**LOC100191224, Proteasome subunit alpha type in Zea mays**

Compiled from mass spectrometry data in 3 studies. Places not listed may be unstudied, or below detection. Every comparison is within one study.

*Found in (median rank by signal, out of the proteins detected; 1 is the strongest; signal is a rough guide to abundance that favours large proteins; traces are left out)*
* leaf | #540 of 1700 (1 study)
* root | #2600 of 5200 (1 study)

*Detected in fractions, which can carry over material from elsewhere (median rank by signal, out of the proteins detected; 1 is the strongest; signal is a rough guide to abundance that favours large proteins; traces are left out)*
* root, soluble fraction | #260 of 1100 (1 study)